== CNAG_03936 (NAD(P)H:quinone oxidoreductase, type IV) in Cryptococcus neoformans ==

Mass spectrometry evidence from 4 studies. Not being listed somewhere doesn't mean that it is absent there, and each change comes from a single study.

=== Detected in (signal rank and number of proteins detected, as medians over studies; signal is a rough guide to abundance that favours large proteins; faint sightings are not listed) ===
* cultured cells: rank 810 of 2700 (3 studies, 350 to 860)

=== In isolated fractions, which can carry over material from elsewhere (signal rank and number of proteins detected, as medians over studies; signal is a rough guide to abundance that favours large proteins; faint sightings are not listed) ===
* cultured cells, cytoplasm: rank 30 of 820 (1 study)

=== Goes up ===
* Cryptococcus neoformans serotype A strains cultured in YPD broth; hypervirulent isolate UgCl422 vs reference strain KN99α: 2.2× (n=4)